== Neurospora crassa gng-1, Guanine nucleotide-binding protein subunit gamma ==

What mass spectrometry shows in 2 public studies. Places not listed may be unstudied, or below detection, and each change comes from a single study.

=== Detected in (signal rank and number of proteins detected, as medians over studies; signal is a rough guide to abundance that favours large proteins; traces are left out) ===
• cultured cells	#1900 of 2800 (1 study)
• mycelium	#2200 of 3600 (1 study)
• conidia	#2300 of 3600 (1 study)